Arf-GAP domain-containing protein (ARFGAP2) in Gallus gallus

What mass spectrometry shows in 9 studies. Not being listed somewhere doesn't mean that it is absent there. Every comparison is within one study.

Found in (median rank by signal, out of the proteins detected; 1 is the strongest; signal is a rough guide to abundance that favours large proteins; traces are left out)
* bursa of Fabricius (Gallus gallus with Reticuloendotheliosis virus)  rank 1000 of 5600 (1 study)
* DT40 cells  rank 1200 of 5100 (2 studies, 1100 to 1300)
* midbrain  rank 1700 of 5800 (1 study)
* liver  rank 2400 of 5300 (1 study)
* brain  rank 2900 of 6300 (1 study)
* chondrogenic micromass culture  rank 3300 of 5900 (1 study)

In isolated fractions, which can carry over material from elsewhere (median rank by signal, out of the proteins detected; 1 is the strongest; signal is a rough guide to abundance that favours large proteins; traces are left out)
* DT40 cells, chromatin  rank 1600 of 5700 (1 study)

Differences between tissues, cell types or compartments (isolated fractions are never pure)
* Gallus gallus embryo cells | migrasomes (collagen) vs cell body | 2× lower (n=3)
* Gallus gallus embryo cells | migrasomes (trypsin) vs cell body | 2.1× lower (n=2)

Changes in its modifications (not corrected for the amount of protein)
* S208 phosphorylation (A0A1D5PQF9): chicken embryos (blastoderm) | 4 h incubation at 37.8 °C vs diapause | 1.6× higher (n=3)